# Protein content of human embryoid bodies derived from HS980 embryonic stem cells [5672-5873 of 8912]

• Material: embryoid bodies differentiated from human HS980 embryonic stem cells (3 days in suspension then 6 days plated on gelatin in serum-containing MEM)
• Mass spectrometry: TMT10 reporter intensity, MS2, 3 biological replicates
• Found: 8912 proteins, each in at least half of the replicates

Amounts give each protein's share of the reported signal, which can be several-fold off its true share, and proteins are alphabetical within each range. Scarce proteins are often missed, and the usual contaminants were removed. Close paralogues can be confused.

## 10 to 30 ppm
Alpha- and gamma-adaptin-binding protein p34 (AAGAB) [Q6PD74]; Beta-alanine-activating enzyme (AASDH) [Q4L235]; Putative protein-lysine deacylase ABHD14B (ABHD14B) [Q96IU4]; Actin-related protein 8 (ACTR8) [Q9H981]; Acylphosphatase-1 (ACYP1) [P07311]; ADAMTS-like protein 1 (ADAMTSL1) [Q8N6G6]; Adenylate kinase isoenzyme 5 (AK5) [Q9Y6K8]; Dolichyl-phosphate beta-glucosyltransferase (ALG5) [Q9Y673]; Alpha-1,2-mannosyltransferase ALG9 (ALG9) [Q9H6U8]; Ankyrin repeat and IBR domain-containing protein 1 (ANKIB1) [Q9P2G1]; MICOS complex subunit MIC26 (APOO) [Q9BUR5]; AT-rich interactive domain-containing protein 5B (ARID5B) [Q14865]; Asparagine synthetase domain-containing protein 1 (ASNSD1) [Q9NWL6]; Isoaspartyl peptidase/L-asparaginase (ASRGL1) [Q7L266]; BCL2/adenovirus E1B 19 kDa protein-interacting protein 3 (BNIP3) [Q12983]; BolA-like protein 3 (BOLA3) [Q53S33]; Breast cancer type 1 susceptibility protein (BRCA1) [P38398]; Transcription factor IIIB 90 kDa subunit (BRF1) [Q92994]; Peregrin (BRPF1) [P55201]; 18S rRNA (guanine-N(7))-methyltransferase (BUD23) [O43709]; UPF0688 protein C1orf174 (C1orf174) [Q8IYL3]; UPF0690 protein C1orf52 (C1orf52) [Q8N6N3]; VWFA and cache domain-containing protein 1 (CACHD1) [Q5VU97]; Calcium/calmodulin-dependent protein kinase kinase 2 (CAMKK2) [Q96RR4]; Guided entry of tail-anchored proteins factor CAMLG (CAMLG) [P49069]; Caspase-8 (CASP8) [Q14790]; 3-oxoacyl-[acyl-carrier-protein] reductase (CBR4) [Q8N4T8]; G1/S-specific cyclin-D1 (CCND1) [P24385].
Cyclin-H (CCNH) [P51946]; Cyclin-L1 (CCNL1) [Q9UK58]; Sororin (CDCA5) [Q96FF9]; CDKN2AIP N-terminal-like protein (CDKN2AIPNL) [Q96HQ2]; CUGBP Elav-like family member 2 (CELF2) [O95319]; Major centromere autoantigen B (CENPB) [P07199]; Centrosomal protein of 112 kDa (CEP112) [Q8N8E3]; Cilia- and flagella-associated protein 36 (CFAP36) [Q96G28]; CCR4-NOT transcription complex subunit 7 (CNOT7) [Q9UIV1]; Centlein (CNTLN) [Q9NXG0]; E3 ubiquitin-protein ligase COP1 (COP1) [Q8NHY2]; Atypical kinase COQ8A, mitochondrial (COQ8A) [Q8NI60]; Cytokine receptor-like factor 3 (CRLF3) [Q8IUI8]; Granulocyte-macrophage colony-stimulating factor receptor subunit alpha (CSF2RA) [P15509]; Casein kinase I isoform delta (CSNK1D) [P48730]; CTD small phosphatase-like protein 2 (CTDSPL2) [Q05D32]; Stromal cell-derived factor 1 (CXCL12) [P48061]; Cytohesin-3 (CYTH3) [O43739]; Discoidin domain-containing receptor 2 (DDR2) [Q16832]; ATP-dependent RNA helicase DDX25 (DDX25) [Q9UHL0]; Diacylglycerol kinase zeta (DGKZ) [Q13574]; DnaJ homolog subfamily B member 2 (DNAJB2) [P25686]; Dedicator of cytokinesis protein 4 (DOCK4) [Q8N1I0]; UDP-N-acetylglucosamine--dolichyl-phosphate N-acetylglucosaminephosphotransferase (DPAGT1) [Q9H3H5]; Dipeptidyl peptidase 2 (DPP7) [Q9UHL4]; Dysbindin (DTNBP1) [Q96EV8]; Dynein light chain Tctex-type 1 (DYNLT1) [P63172]; EGF-containing fibulin-like extracellular matrix protein 1 (EFEMP1) [Q12805].
Elongator complex protein 6 (ELP6) [Q0PNE2]; Endoglin (ENG) [P17813]; Ecotropic viral integration site 5 protein homolog (EVI5) [O60447]; Tissue factor (F3) [P13726]; Protein FAM177A1 (FAM177A1) [Q8N128]; FAST kinase domain-containing protein 1, mitochondrial (FASTKD1) [Q53R41]; Fibroblast growth factor receptor 1 (FGFR1) [P11362]; Polyphosphoinositide phosphatase (FIG4) [Q92562]; Fidgetin-like protein 2 (FIGNL2) [A6NMB9]; FERM domain-containing protein 8 (FRMD8) [Q9BZ67]; Large ribosomal subunit protein mL64 (GADD45GIP1) [Q8TAE8]; Geranylgeranyl pyrophosphate synthase (GGPS1) [O95749]; Haloacid dehalogenase-like hydrolase domain-containing protein 3 (HDHD3) [Q9BSH5]; Biotin--protein ligase (HLCS) [P50747]; GTPase HRas (HRAS) [P01112]; Interferon-induced protein with tetratricopeptide repeats 3 (IFIT3) [O14879]; Interferon gamma receptor 1 (IFNGR1) [P15260]; Chromatin-remodeling ATPase INO80 (INO80) [Q9ULG1]; Inositol hexakisphosphate kinase 1 (IP6K1) [Q92551]; IQ motif and SEC7 domain-containing protein 2 (IQSEC2) [Q5JU85]; KICSTOR complex protein ITFG2 (ITFG2) [Q969R8]; Inositol-tetrakisphosphate 1-kinase (ITPK1) [Q13572]; Protein jagunal homolog 1 (JAGN1) [Q8N5M9]; Junction-mediating and -regulatory protein (JMY) [Q8N9B5]; Junctophilin-1 (JPH1) [Q9HDC5]; KAT8 regulatory NSL complex subunit 1 (KANSL1) [Q7Z3B3]; Kelch-like protein 25 (KLHL25) [Q9H0H3]; Kelch-like protein 7 (KLHL7) [Q8IXQ5].
Lysocardiolipin acyltransferase 1 (LCLAT1) [Q6UWP7]; Leukemia inhibitory factor receptor (LIFR) [P42702]; LIM and senescent cell antigen-like-containing domain protein 1 (LIMS1) [P48059]; DISP complex protein LRCH3 (LRCH3) [Q96II8]; MBT domain-containing protein 1 (MBTD1) [Q05BQ5]; Mediator of RNA polymerase II transcription subunit 15 (MED15) [Q96RN5]; Mediator of RNA polymerase II transcription subunit 8 (MED8) [Q96G25]; Homeobox protein Meis1 (MEIS1) [O00470]; Mesoderm-specific transcript homolog protein (MEST) [Q5EB52]; E3 ubiquitin-protein ligase MGRN1 (MGRN1) [O60291]; Uroporphyrinogen-III synthase (Mgu) [P10746]; MICOS complex subunit MIC10 (MICOS10) [Q5TGZ0]; Alternative protein MKKS (MKKS) [Q9HB66]; Meiotic nuclear division protein 1 homolog (MND1) [Q9BWT6]; Large ribosomal subunit protein uL13m (MRPL13) [Q9BYD1]; Large ribosomal subunit protein uL18m (MRPL18) [Q9H0U6]; Large ribosomal subunit protein bL21m (MRPL21) [Q7Z2W9]; Large ribosomal subunit protein bL28m (MRPL28) [Q13084]; Small ribosomal subunit protein uS3m (MRPS24) [Q96EL2]; Microtubule-associated tumor suppressor 1 (MTUS1) [Q9ULD2]; Myosin light chain 3 (MYL3) [P08590]; Unconventional myosin-Vc (MYO5C) [Q9NQX4]; Condensin-2 complex subunit H2 (NCAPH2) [Q6IBW4]; Neutral cholesterol ester hydrolase 1 (NCEH1) [Q6PIU2]; NCK-interacting protein with SH3 domain (NCKIPSD) [Q9NZQ3]; Neuronal calcium sensor 1 (NCS1) [P62166]; Adaptin ear-binding coat-associated protein 1 (NECAP1) [Q8NC96]; Neuroligin-4, X-linked (NLGN4X/NLGN4Y) [Q8N0W4].
Nucleoside diphosphate kinase, mitochondrial (NME4) [O00746]; N-myc-interactor (NMI) [Q13287]; Glycylpeptide N-tetradecanoyltransferase 2 (NMT2) [O60551]; Nocturnin (NOCT) [Q9UK39]; Neurogenic locus notch homolog protein 1 (NOTCH1) [P46531]; Non-structural maintenance of chromosomes element 4 homolog A (NSMCE4A) [Q9NXX6]; 2-oxoglutarate and iron-dependent oxygenase domain-containing protein 3 (OGFOD3) [Q6PK18]; PAXIP1-associated glutamate-rich protein 1 (PAGR1) [Q9BTK6]; Probable proline--tRNA ligase, mitochondrial (PARS2) [Q7L3T8]; Beta-parvin (PARVB) [Q9HBI1]; Choline-phosphate cytidylyltransferase B (PCYT1B) [Q9Y5K3]; PDZ domain-containing protein 4 (PDZD4) [Q76G19]; Peroxisomal ATPase PEX6 (PEX6) [Q13608]; Prefoldin subunit 4 (PFDN4) [Q9NQP4]; PHD finger protein 20-like protein 1 (PHF20L1) [A8MW92]; Pleckstrin homology-like domain family A member 2 (PHLDA2) [Q53GA4]; Membrane-associated phosphatidylinositol transfer protein 1 (PITPNM1) [O00562]; E3 ubiquitin-protein ligase Praja-2 (PJA2) [O43164]; Membrane-associated tyrosine- and threonine-specific cdc2-inhibitory kinase (PKMYT1) [Q99640]; Pleckstrin homology domain-containing family A member 1 (PLEKHA1) [Q9HB21]; DNA-directed RNA polymerases I, II, and III subunit RPABC2 (POLR2F) [P61218]; Tyrosine-protein phosphatase non-receptor type 9 (PTPN9) [P43378]; Pseudouridylate synthase PUS7L (PUS7L) [Q9H0K6]; PX domain-containing protein 1 (PXDC1) [Q5TGL8]; R3H and coiled-coil domain-containing protein 1 (R3HCC1) [Q9Y3T6]; RING finger and CHY zinc finger domain-containing protein 1 (RCHY1) [Q96PM5]; DNA-binding protein RFX5 (RFX5) [P48382]; RANBP2-like and GRIP domain-containing protein 5/6 (RGPD5) [Q99666].
Guanine nucleotide exchange factor subunit RIC1 (RIC1) [Q4ADV7]; Pseudouridylate synthase RPUSD4, mitochondrial (RPUSD4) [Q96CM3]; Probable ribosome biogenesis protein RLP24 (RSL24D1) [Q9UHA3]; Protein Smaug homolog 1 (SAMD4A) [Q9UPU9]; Sec1 family domain-containing protein 2 (SCFD2) [Q8WU76]; Serologically defined colon cancer antigen 8 (SDCCAG8) [Q86SQ7]; Serine incorporator 5 (SERINC5) [Q86VE9]; Sestrin-2 (SESN2) [P58004]; E3 ubiquitin-protein ligase SH3RF1 (SH3RF1) [Q7Z6J0]; Acetyl-coenzyme A transporter 1 (SLC33A1) [O00400]; Metal cation symporter ZIP14 (SLC39A14) [Q15043]; Zinc transporter ZIP6 (SLC39A6) [Q13433]; Sodium/hydrogen exchanger 7 (SLC9A7) [Q96T83]; SLIT and NTRK-like protein 4 (SLITRK4) [Q8IW52]; Gamma-synuclein (SNCG) [O76070]; Spermatogenesis-associated serine-rich protein 2 (SPATS2) [Q86XZ4]; Sterol regulatory element-binding protein 2 (SREBF2) [Q12772]; Protein SSXT (SS18) [Q15532]; Receptor for retinol uptake STRA6 (STRA6) [Q9BX79]; Syntaxin-16 (STX16) [O14662]; Synaptogyrin-2 (SYNGR2) [O43760]; TBC1 domain family member 24 (TBC1D24) [Q9ULP9]; Transcription factor 12 (TCF12) [Q99081]; Tectonin beta-propeller repeat-containing protein 2 (TECPR2) [O15040]; 52 kDa repressor of the inhibitor of the protein kinase (THAP12) [O43422]; Protein THEM6 (THEM6) [Q8WUY1]; Probable tRNA(His) guanylyltransferase (THG1L) [Q9NWX6]; Thy-1 membrane glycoprotein (THY1) [P04216].
Transducin-like enhancer protein 1 (TLE1) [Q04724]; Transmembrane emp24 domain-containing protein 5 (TMED5) [Q9Y3A6]; Transmembrane protein 256 (TMEM256) [Q8N2U0]; Transmembrane protein 87B (TMEM87B) [Q96K49]; Thiol S-methyltransferase TMT1A (TMT1A) [Q9H8H3]; TOM1-like protein 1 (TOM1L1) [O75674]; TOM1-like protein 2 (TOM1L2) [Q6ZVM7]; Tubulin polyglutamylase complex subunit 1 (TPGS1) [Q6ZTW0]; TPR and ankyrin repeat-containing protein 1 (TRANK1) [O15050]; Trafficking protein particle complex subunit 13 (TRAPPC13) [A5PLN9]; Tripartite motif-containing protein 16 (TRIM16) [O95361]; U5 small nuclear ribonucleoprotein TSSC4 (TSSC4) [Q9Y5U2]; Tetratricopeptide repeat protein 4 (TTC4) [O95801]; Gamma-tubulin complex component 4 (TUBGCP4) [Q9UGJ1]; S-adenosyl-L-methionine-dependent tRNA 4-demethylwyosine synthase TYW1 (TYW1/TYW1B) [Q9NV66]; UDP-N-acetylhexosamine pyrophosphorylase-like protein 1 (UAP1L1) [Q3KQV9]; Unconventional prefoldin RPB5 interactor 1 (URI1) [O94763]; Ubiquitin carboxyl-terminal hydrolase 13 (USP13) [Q92995]; Ubiquitin carboxyl-terminal hydrolase 3 (USP3) [Q9Y6I4]; Vascular endothelial zinc finger 1 (VEZF1) [Q14119]; Vacuolar protein sorting-associated protein 72 homolog (VPS72) [Q15906]; Visinin-like protein 1 (VSNL1) [P62760]; Protein Wnt-5a (WNT5A) [P41221]; Zinc finger and BTB domain-containing protein 40 (ZBTB40) [Q9NUA8]; Zinc finger CCCH-type antiviral protein 1-like (ZC3HAV1L) [Q96H79]; Zinc finger MYM-type protein 1 (ZMYM1) [Q5SVZ6]; Zinc finger protein 148 (ZNF148) [Q9UQR1]; Zinc finger protein 292 (ZNF292) [O60281].
Zinc finger protein 358 (ZNF358) [Q9NW07]; Zinc finger protein 516 (ZNF516) [Q92618]; Zinc finger protein 554 (ZNF554) [Q86TJ5]; Zinc finger protein 592 (ZNF592) [Q92610]; Zinc finger HIT domain-containing protein 3 (ZNHIT3) [Q15649]; Protein zyg-11 homolog B (ZYG11B) [Q9C0D3].